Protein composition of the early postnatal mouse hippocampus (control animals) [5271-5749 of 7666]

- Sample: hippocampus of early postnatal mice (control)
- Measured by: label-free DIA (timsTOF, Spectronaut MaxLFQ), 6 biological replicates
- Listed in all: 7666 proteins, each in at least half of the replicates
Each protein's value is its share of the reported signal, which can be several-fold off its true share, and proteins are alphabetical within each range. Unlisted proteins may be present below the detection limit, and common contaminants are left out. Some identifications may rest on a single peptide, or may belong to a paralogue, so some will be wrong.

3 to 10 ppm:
gene	protein
1500009L16Rik	Overexpressed in colon carcinoma 1 protein homolog
Aar2	Protein AAR2 homolog
Abcb6	ATP-binding cassette sub-family B member 6
Ache	Acetylcholinesterase
Acot8	Acyl-coenzyme A thioesterase 8
Adam17	Disintegrin and metalloproteinase domain-containing protein 17
Adarb1	Double-stranded RNA-specific editase 1
Adcy6	Adenylate cyclase type 6
Adcyap1r1	Pituitary adenylate cyclase-activating polypeptide type I receptor
Afg3l1	Mitochondrial inner membrane m-AAA protease component AFG3L1
Ahctf1	Protein ELYS
Aldh3b1	Aldehyde dehydrogenase family 3 member B1
Alkbh6	Probable RNA/DNA demethylase ALKBH6
Amot	Angiomotin
Angel2	Protein angel homolog 2
Ankrd40	Ankyrin repeat domain-containing protein 40
Ankrd44	Serine/threonine-protein phosphatase 6 regulatory ankyrin repeat subunit B
Ano10	Anoctamin-10
Ano8	Anoctamin-8
Anxa1	Annexin A1
Apc2	Adenomatous polyposis coli protein 2
Aqr	RNA helicase aquarius
Arap2	Arf-GAP with Rho-GAP domain, ANK repeat and PH domain-containing protein 2
Arhgef10l	Rho guanine nucleotide exchange factor 10-like protein
Arhgef28	Rho guanine nucleotide exchange factor 28
Arhgef6	Rho guanine nucleotide exchange factor 6
Arl15	ADP-ribosylation factor-like protein 15
Atf7ip	Activating transcription factor 7-interacting protein 1
Atp1a4	Sodium/potassium-transporting ATPase subunit alpha-4
Atp6v0c	V-type proton ATPase 16 kDa proteolipid subunit c
Atpaf2	ATP synthase mitochondrial F1 complex assembly factor 2
Atrnl1	Attractin-like protein 1
Atxn1	Ataxin-1
Aven	Cell death regulator Aven
Bak1	Bcl-2 homologous antagonist/killer
Bet1	BET1 homolog
Bet1l	BET1-like protein
Bicd1	Protein bicaudal D homolog 1
Bloc1s4	Biogenesis of lysosome-related organelles complex 1 subunit 4
Bnip3	BCL2/adenovirus E1B 19 kDa protein-interacting protein 3
Bnip3l	BCL2/adenovirus E1B 19 kDa protein-interacting protein 3-like
Bod1l	Biorientation of chromosomes in cell division protein 1-like 1
Bop1	Ribosome biogenesis protein BOP1
Brat1	Integrator complex assembly factor BRAT1
Bst2	Bone marrow stromal antigen 2
Btaf1	B-TFIID TATA-box-binding protein-associated factor 1
Bysl	Bystin
C1qb	Complement C1q subcomponent subunit B
C1ql3	Complement C1q-like protein 3
Cab39l	Calcium-binding protein 39-like
Cav1	Caveolin-1
Cblb	E3 ubiquitin-protein ligase CBL-B
Cbln1	Cerebellin-1
Ccdc28b	Coiled-coil domain-containing protein 28B
Ccdc51	Mitochondrial potassium channel
Ccdc85b	Coiled-coil domain-containing protein 85B
Ccdc85c	Coiled-coil domain-containing protein 85C
Ccdc97	Coiled-coil domain-containing protein 97
Ccnk	Cyclin-K
Cct6b	T-complex protein 1 subunit zeta-2
Cd2ap	CD2-associated protein
Cda	Cytidine deaminase
Cdc73	Parafibromin
Cdh12	Cadherin-12
Cdk5r1	Cyclin-dependent kinase 5 activator 1
Cdkn2aip	CDKN2A-interacting protein
Cds1	Phosphatidate cytidylyltransferase 1
Celf3	CUGBP Elav-like family member 3
Cers2	Ceramide synthase 2
Cfap20	Cilia- and flagella-associated protein 20
Cfap410	Cilia- and flagella-associated protein 410
Cfh	Complement factor H
Cggbp1	CGG triplet repeat-binding protein 1
Chac2	Putative glutathione-specific gamma-glutamylcyclotransferase 2
Chd8	Chromodomain-helicase-DNA-binding protein 8
Chst1	Carbohydrate sulfotransferase 1
Chtop	Chromatin target of PRMT1 protein
Churc1	Protein Churchill
Clic6	Chloride intracellular channel protein 6
Cmtm5	CKLF-like MARVEL transmembrane domain-containing protein 5
Cnnm1	Metal transporter CNNM1
Cnot6l	CCR4-NOT transcription complex subunit 6-like
Coil	Coilin
Col18a1	Collagen alpha-1(XVIII) chain
Col6a2	Collagen alpha-2(VI) chain
Colgalt1	Procollagen galactosyltransferase 1
Cox17	Cytochrome c oxidase copper chaperone
Cox19	Cytochrome c oxidase assembly protein COX19
Cplx3	Complexin-3
Cr1l	Complement component receptor 1-like protein
Creg1	Protein CREG1
Crnkl1	Crooked neck-like protein 1
Csf1r	Macrophage colony-stimulating factor 1 receptor
Csrp2	Cysteine and glycine-rich protein 2
Cstf2t	Cleavage stimulation factor subunit 2 tau variant
Ctxn1	Cortexin-1
Cwc22	Pre-mRNA-splicing factor CWC22 homolog
D17h6s53e	Uncharacterized protein C6orf47 homolog
Dact3	Dapper homolog 3
Daglb	Diacylglycerol lipase-beta
Dcp1a	mRNA-decapping enzyme 1A
Dda1	DET1- and DDB1-associated protein 1
Ddx20	Probable ATP-dependent RNA helicase DDX20
Ddx39a	RNA helicase
Dennd11	DENN domain-containing protein 11
Des	Desmin
Dffa	DNA fragmentation factor subunit alpha
Dgat1	Diacylglycerol O-acyltransferase 1
Dhx38	RNA helicase
Dnajc24	DnaJ homolog subfamily C member 24
Dnajc30	DnaJ homolog subfamily C member 30, mitochondrial
Dph2	2-(3-amino-3-carboxypropyl)histidine synthase subunit 2
Dtd2	D-aminoacyl-tRNA deacylase 2
Dtnb	Dystrobrevin
Dzip3	E3 ubiquitin-protein ligase DZIP3
Ece1	Endothelin-converting enzyme 1
Eef2k	Eukaryotic elongation factor 2 kinase
Ei24	Etoposide-induced protein 2.4
Eif2d	Eukaryotic translation initiation factor 2D
Elapor1	Endosome/lysosome-associated apoptosis and autophagy regulator 1
Elovl1	Very long chain fatty acid elongase 1
Elovl5	Very long chain fatty acid elongase 5
Eml6	Echinoderm microtubule-associated protein-like 6
Epha6	Ephrin type-A receptor 6
Exosc6	Exosome complex component MTR3
Exosc7	Exosome complex exonuclease RRP42
Fam110b	Protein FAM110B
Fam184a	Family with sequence similarity 184, member A
Fam185a	Protein FAM185A
Fam50a	Protein FAM50A
Fam76b	Protein FAM76B
Fars2	Phenylalanine--tRNA ligase, mitochondrial
Fbln1	Fibulin-1
Fbxo10	F-box only protein 10
Fbxw11	F-box/WD repeat-containing protein 11
Fdx1	Adrenodoxin, mitochondrial
Fen1	Flap endonuclease 1
Fig4	Polyphosphoinositide phosphatase
Flcn	Folliculin
Fn3k	Fructosamine-3-kinase
Focad	Focadhesin
Folr1	Folate receptor alpha
Foxk1	Forkhead box protein K1
Foxk2	Forkhead box protein K2
G6pc3	Glucose-6-phosphatase 3
Gabpa	GA-binding protein alpha chain
Gabra2	Gamma-aminobutyric acid receptor subunit alpha-2
Gal3st3	Galactose-3-O-sulfotransferase 3
Galm	Galactose mutarotase
Galns	N-acetylgalactosamine-6-sulfatase
Gbp7	Guanylate-binding protein 7
Gdap2	Ganglioside-induced differentiation-associated protein 2
Gdpd2	Glycerophosphoinositol inositolphosphodiesterase GDPD2
Gdpd5	Glycerophosphodiester phosphodiesterase domain-containing protein 5
Gfod2	Glucose-fructose oxidoreductase domain-containing protein 2
Gga2	ADP-ribosylation factor-binding protein GGA2
Gla	Alpha-galactosidase A
Glmp	Glycosylated lysosomal membrane protein
Glt1d1	Glycosyltransferase 1 domain-containing protein 1
Gm56451	Predicted gene, 56451
Gnpat	Dihydroxyacetone phosphate acyltransferase
Golph3l	Golgi phosphoprotein 3-like
Golt1b	Vesicle transport protein GOT1B
Gorasp1	Golgi reassembly-stacking protein 1
Gpr107	Protein GPR107
Gpr26	G-protein coupled receptor 26
Grip2	Glutamate receptor-interacting protein 2
Grp	Gastrin-releasing peptide
Gskip	GSK3B-interacting protein
Gtpbp8	GTP-binding protein 8
H2-K1	H-2 class I histocompatibility antigen, K-B alpha chain
Hace1	E3 ubiquitin-protein ligase HACE1
Hdgfl2	Hepatoma-derived growth factor-related protein 2
Hebp2	Heme-binding protein 2
Hectd2	Probable E3 ubiquitin-protein ligase HECTD2
Hk2	Hexokinase-2
Hlcs	Biotin--protein ligase
Hmbs	Porphobilinogen deaminase
Hspb1	Heat shock protein beta-1
Hypk	Huntingtin-interacting protein K
Ica1l	Islet cell autoantigen 1-like protein
Ifitm3	Interferon-induced transmembrane protein 3
Ift27	Intraflagellar transport protein 27 homolog
Ift81	Intraflagellar transport protein 81 homolog
Igfbp4	Insulin-like growth factor-binding protein 4
Il1rapl1	Interleukin-1 receptor accessory protein-like 1
Il6st	Interleukin-6 receptor subunit beta
Ilvbl	2-hydroxyacyl-CoA lyase 2
IntS13	Integrator complex subunit 13
Ints9	Integrator complex subunit 9
Itgb2	Integrin beta-2
Itih5	Inter-alpha-trypsin inhibitor heavy chain H5
Jam2	Junctional adhesion molecule B
Jph1	Junctophilin-1
Kcna2	Potassium voltage-gated channel subfamily A member 2
Kcna6	Potassium voltage-gated channel subfamily A member 6
Kcnn2	Small conductance calcium-activated potassium channel protein 2
Kcnt1	Potassium channel subfamily T member 1
Kct2	Keratinocyte-associated transmembrane protein 2
Kdm3b	Lysine-specific demethylase 3B
Kiaa0319	Dyslexia-associated protein KIAA0319 homolog
Klhl11	Kelch-like protein 11
Klhl42	Kelch-like protein 42
Klhl5	Kelch-like 5
Lama5	Laminin subunit alpha-5
Lamtor3	Ragulator complex protein LAMTOR3
Lancl3	LanC-like protein 3
Lbr	Delta(14)-sterol reductase LBR
Lgals9	Galectin-9
Lgi3	Leucine-rich repeat LGI family member 3
Lias	Lipoyl synthase, mitochondrial
Lmcd1	LIM and cysteine-rich domains protein 1
Lrch1	Leucine-rich repeat and calponin homology domain-containing protein 1
Lrch2	Leucine-rich repeat and calponin homology domain-containing protein 2
Lrrc49	Leucine-rich repeat-containing protein 49
Lrrc4c	Leucine-rich repeat-containing protein 4C
Lrrn1	Leucine-rich repeat neuronal protein 1
Lsm1	U6 snRNA-associated Sm-like protein LSm1
Lsp1	Lymphocyte-specific protein 1
Lurap1	Leucine rich adaptor protein 1
Maco1	Macoilin
Mad1l1	Mitotic spindle assembly checkpoint protein MAD1
Mageb16	Melanoma-associated antigen B16
Man1a1	Mannosyl-oligosaccharide 1,2-alpha-mannosidase IA
Manba	Beta-mannosidase
Map2k5	Dual specificity mitogen-activated protein kinase kinase 5
Map3k7	Mitogen-activated protein kinase kinase kinase 7
Map4k2	Mitogen-activated protein kinase kinase kinase kinase 2
Map9	Microtubule-associated protein 9
Mapda	N6-Methyl-AMP deaminase
Mapk7	Mitogen-activated protein kinase 7
Mapk8ip2	C-Jun-amino-terminal kinase-interacting protein 2
Maz	Myc-associated zinc finger protein
Mcee	Methylmalonyl-CoA epimerase, mitochondrial
Med17	Mediator of RNA polymerase II transcription subunit 17
Med30	Mediator of RNA polymerase II transcription subunit 30
Megf8	Multiple epidermal growth factor-like domains protein 8
Mettl3	N(6)-adenosine-methyltransferase catalytic subunit METTL3
Mettl7a1	Methyltransferase-like 7A1
Mfsd10	Major facilitator superfamily domain-containing protein 10
Mfsd4a	Major facilitator superfamily domain-containing protein 4A
Mfsd6	Major facilitator superfamily domain-containing protein 6
Mief1	Mitochondrial dynamics protein MID51
Mindy2	Ubiquitin carboxyl-terminal hydrolase MINDY-2
Mindy3	Ubiquitin carboxyl-terminal hydrolase MINDY-3
Mkrn3	E3 ubiquitin-protein ligase makorin-3
Mob1b/Mob1a	MOB kinase activator 1B
Mocs2	Molybdopterin synthase catalytic subunit
Mpzl1	Myelin protein zero-like protein 1
Mrfap1	MORF4 family-associated protein 1
Mroh1	Maestro heat-like repeat-containing protein family member 1
Mrpl48	Large ribosomal subunit protein mL48
Mrpl54	Large ribosomal subunit protein mL54
Mrpl57	Large ribosomal subunit protein mL63
Mto1	5-taurinomethyluridine-[tRNA] synthase subunit MTO1, mitochondrial
Mtrf1l	Peptide chain release factor 1-like, mitochondrial
Myo16	Unconventional myosin-XVI
Mzt2	Mitotic-spindle organizing protein 2
Naaa	N-acylethanolamine-hydrolyzing acid amidase
Nat10	RNA cytidine acetyltransferase
Nat8l	N-acetylaspartate synthetase
Ncoa2	Nuclear receptor coactivator 2
Necap2	Adaptin ear-binding coat-associated protein 2
Nelfa	Negative elongation factor A
Neurod2	Neurogenic differentiation factor 2
Nkiras2	NF-kappa-B inhibitor-interacting Ras-like protein 2
Nme7	Nucleoside diphosphate kinase homolog 7
Nol4l	Nucleolar protein 4-like
Nop10	H/ACA ribonucleoprotein complex subunit 3
Nop16	Nucleolar protein 16
Npc1	NPC intracellular cholesterol transporter 1
Nr2c2	Nuclear receptor subfamily 2 group C member 2
Nr3c1	Glucocorticoid receptor
Nubp1	Cytosolic Fe-S cluster assembly factor NUBP1
Nup88	Nuclear pore complex protein Nup88
Nxn	Nucleoredoxin
Olfm3	Noelin-3
Otud7b	OTU domain-containing protein 7B
Oxld1	Oxidoreductase-like domain-containing protein 1
Oxnad1	Oxidoreductase NAD-binding domain-containing protein 1
P2rx7	P2X purinoceptor 7
Parvb	Beta-parvin
Pawr	PRKC apoptosis WT1 regulator protein
Pbx1	Pre-B-cell leukemia transcription factor 1
Pcdhac2	Protocadherin alpha C2
Pcif1	mRNA (2'-O-methyladenosine-N(6)-)-methyltransferase
Pcnt	Pericentrin
Pcsk1	Neuroendocrine convertase 1
Pde4dip	Myomegalin
Pdzd11	PDZ domain-containing protein 11
Pggt1b	Geranylgeranyl transferase type-1 subunit beta
Phactr3	Phosphatase and actin regulator 3
Phf5a	PHD finger-like domain-containing protein 5A
Pid1	PTB-containing, cubilin and LRP1-interacting protein
Pja2	E3 ubiquitin-protein ligase Praja-2
Pla2g4a	Cytosolic phospholipase A2
Pla2g6	85/88 kDa calcium-independent phospholipase A2
Plekhb1	Pleckstrin homology domain-containing family B member 1
Plekhm2	Pleckstrin homology domain-containing family M member 2
Plekho2	Pleckstrin homology domain-containing family O member 2
Pls1	Plastin-1
Plscr3	Phospholipid scramblase 3
Pofut1	GDP-fucose protein O-fucosyltransferase 1
Polb	DNA polymerase beta
Polr1c	DNA-directed RNA polymerases I and III subunit RPAC1
Ppcs	Phosphopantothenate--cysteine ligase
Ppfibp1	Liprin-beta-1
Ppip5k1	Inositol hexakisphosphate and diphosphoinositol-pentakisphosphate kinase 1
Ppip5k2	Inositol hexakisphosphate and diphosphoinositol-pentakisphosphate kinase 2
Ppm1l	Protein phosphatase 1L
Ppp1r3f	Protein phosphatase 1 regulatory subunit 3F
Ppp2r1b	Serine/threonine-protein phosphatase 2A 65 kDa regulatory subunit A beta isoform
Ppp3cc	Serine/threonine-protein phosphatase 2B catalytic subunit gamma isoform
Prkag1	5'-AMP-activated protein kinase subunit gamma-1
Prkcq	Protein kinase C theta type
Prmt3	Protein arginine N-methyltransferase 3
Prpf39	Pre-mRNA-processing factor 39
Psme3ip1	PSME3-interacting protein
Ptpro	Receptor-type tyrosine-protein phosphatase O
Pxn	Paxillin
R3hdm1	R3H domain-containing 1
Rab28	Ras-related protein Rab-28
Rab40c	Ras-related protein Rab-40C
Rai1	Retinoic acid-induced protein 1
Rbm12b2	RNA-binding protein 12B-B
Rchy1	RING finger and CHY zinc finger domain-containing protein 1
Rdh13	Retinol dehydrogenase 13
Retreg1	Reticulophagy regulator 1
Rfk	Riboflavin kinase
Rgs10	Regulator of G-protein signaling 10
Rgs19	Regulator of G-protein signaling 19
Rgs20	Regulator of G-protein signaling 20
Rgs3	Regulator of G-protein signaling 3
Rims3	Regulating synaptic membrane exocytosis protein 3
Rint1	RAD50-interacting protein 1
Rmnd1	Required for meiotic nuclear division protein 1 homolog
Rnasek	Ribonuclease kappa
Rnf113a2	Ring finger protein 113A2
Rnf170	E3 ubiquitin-protein ligase RNF170
Rnf181	E3 ubiquitin-protein ligase RNF181
Rnf2	E3 ubiquitin-protein ligase RING2
Rnf220	E3 ubiquitin-protein ligase Rnf220
Rpap1	RNA polymerase II-associated protein 1
Rps6kb1	Ribosomal protein S6 kinase beta-1
Rrm1	Ribonucleoside-diphosphate reductase large subunit
Rrs1	Ribosome biogenesis regulatory protein homolog
Rtkn	Rhotekin
Rtn4r	Reticulon-4 receptor
Rwdd2a	RWD domain-containing protein 2A
Ryr3	Ryanodine receptor 3
S100a1	Protein S100
Samd4b	Protein Smaug homolog 2
Sap18	Histone deacetylase complex subunit SAP18
Sardh	Sarcosine dehydrogenase, mitochondrial
Scn1a	Sodium channel protein type 1 subunit alpha
Sco1	Protein SCO1 homolog, mitochondrial
Sec24d	Sec24-related gene family, member D (S. cerevisiae)
Secisbp2l	Selenocysteine insertion sequence-binding protein 2-like
Selenoi	Ethanolaminephosphotransferase 1
Selenos	Selenoprotein S
Sema4f	Semaphorin-4F
Sema4g	Semaphorin-4G
Sema5a	Semaphorin-5A
Senp3	Sentrin-specific protease 3
Septin10	Septin-10
Sgsh	Heparan N-sulfatase
Sh2d3c	SH2 domain-containing protein 3C
Sh3bgrl3	SH3 domain-binding glutamic acid-rich-like protein 3
Sh3bp5l	SH3 domain-binding protein 5-like
Sh3pxd2a	SH3 and PX domain-containing protein 2A
Shd	SH2 domain-containing adapter protein D
Sike1	Suppressor of IKBKE 1
Sirt3	NAD-dependent protein deacetylase sirtuin-3
Slc12a6	Solute carrier family 12 member 6
Slc20a1	Sodium-dependent phosphate transporter 1
Slc24a3	Sodium/potassium/calcium exchanger 3
Slc25a17	Peroxisomal membrane protein PMP34
Slc25a29	Mitochondrial basic amino acids transporter
Slc25a31	ADP/ATP translocase 4
Slc33a1	Acetyl-coenzyme A transporter 1
Slc35b2	Adenosine 3'-phospho 5'-phosphosulfate transporter 1
Slc39a11	Zinc transporter ZIP11
Slc5a6	Sodium-dependent multivitamin transporter
Slc6a15	Sodium-dependent neutral amino acid transporter B(0)AT2
Slc8a3	Sodium/calcium exchanger 3
Smap	Small acidic protein
Smarcd2	SWI/SNF-related matrix-associated actin-dependent regulator of chromatin subfamily D member 2
Smg6	Telomerase-binding protein EST1A
Smg9	Nonsense-mediated mRNA decay factor SMG9
Smim12	Small integral membrane protein 12
Smim20	Small integral membrane protein 20
Sncg	Gamma-synuclein
Snrnp27	U4/U6.U5 small nuclear ribonucleoprotein 27 kDa protein
Sntb2	Beta-2-syntrophin
Snx11	Sorting nexin-11
Snx14	Sorting nexin-14
Snx24	Sorting nexin-24
Snx25	Sorting nexin-25
Sorbs3	Sorbs3 protein
Spcs3	Signal peptidase complex subunit 3
Sptlc1	Serine palmitoyltransferase 1
St3gal5	Lactosylceramide alpha-2,3-sialyltransferase
St8sia3	Alpha-N-acetylneuraminate alpha-2,8-sialyltransferase ST8SIA3
Stambpl1	AMSH-like protease
Stard10	START domain-containing protein 10
Stat2	Signal transducer and activator of transcription 2
Stk38	Serine/threonine-protein kinase 38
Stx18	Syntaxin-18
Sun2	SUN domain-containing protein 2
Supt4h1a/Supt4h1b	Transcription elongation factor SPT4-A
Sv2c	Synaptic vesicle glycoprotein 2C
Swi5	DNA repair protein SWI5 homolog
Syne2	Nesprin-2
Sytl2	Synaptotagmin-like protein 2
Szt2	KICSTOR complex protein SZT2
Taf9	Transcription initiation factor TFIID subunit 9
Tafa1	Chemokine-like protein TAFA-1
Tax1bp3	Tax1-binding protein 3
Tbc1d8b	TBC1 domain family member 8B
Tbl1x	F-box-like/WD repeat-containing protein TBL1X
Tbpl1	TATA box-binding protein-like 1
Telo2	Telomere length regulation protein TEL2 homolog
Tgoln1/Tgoln2	Trans-Golgi network integral membrane protein 1
Tgs1	Trimethylguanosine synthase
Thnsl2	Threonine synthase-like 2
Thoc5	THO complex subunit 5 homolog
Timm17b	Mitochondrial import inner membrane translocase subunit Tim17-B
Timp2	Metalloproteinase inhibitor 2
Tle3	Transducin-like enhancer protein 3
Tm2d2	TM2 domain-containing protein 2
Tma7	Translation machinery-associated protein 7
Tmem19	Transmembrane protein 19
Tmem230	Transmembrane protein 230
Tmem256	Transmembrane protein 256
Tmf1	TATA element modulatory factor
Tnfrsf21	Tumor necrosis factor receptor superfamily member 21
Tom1l1	TOM1-like protein 1
Tp53rkb	EKC/KEOPS complex subunit Tp53rkb
Tpk1	Thiamine pyrophosphokinase 1
Tpp1	Tripeptidyl-peptidase 1
Trafd1	TRAF-type zinc finger domain-containing protein 1
Trim33	E3 ubiquitin-protein ligase TRIM33
Trim36	E3 ubiquitin-protein ligase Trim36
Trip4	Activating signal cointegrator 1
Trmt1l	tRNA (guanine(27)-N(2))-dimethyltransferase
Trmt2a	tRNA (uracil-5-)-methyltransferase homolog A
Trmt5	tRNA (guanine(37)-N(1))-methyltransferase
Tssc4	U5 small nuclear ribonucleoprotein TSSC4
Ttn	Titin
Tuba8	Tubulin alpha-8 chain
Ube2b	Ubiquitin-conjugating enzyme E2 B
Ube2g1	Ubiquitin-conjugating enzyme E2 G1
Ube2g2	Ubiquitin-conjugating enzyme E2 G2
Uck2	Uridine/cytidine kinase
Uevld	Ubiquitin-conjugating enzyme E2 variant 3
Ulk3	Serine/threonine-protein kinase ULK3
Unc119	Protein unc-119 homolog A
Unk	RING finger protein unkempt homolog
Uri1	Unconventional prefoldin RPB5 interactor
Urm1	Ubiquitin-related modifier 1
Use1	Vesicle transport protein USE1
Usf1	Upstream stimulatory factor 1
Usp12	Ubiquitin carboxyl-terminal hydrolase 12
Usp31	Ubiquitin-specific peptidase 31
Uvrag	UV radiation resistance-associated protein
Vps37a	Vacuolar protein sorting-associated protein 37A
Wac	WW domain-containing adapter protein with coiled-coil
Wdr12	Ribosome biogenesis protein WDR12
Wdr43	WD repeat-containing protein 43
Xpo6	Exportin-6
Xrcc1	DNA repair protein XRCC1
Xrcc4	DNA repair protein XRCC4
Ydjc	Carbohydrate deacetylase
Zbtb8os	Protein archease
Zdbf2	DBF4-type zinc finger-containing protein 2 homolog
Zdhhc5	Palmitoyltransferase ZDHHC5
Zfand1	AN1-type zinc finger protein 1
Zfand5	AN1-type zinc finger protein 5
Znf330	Zinc finger protein 330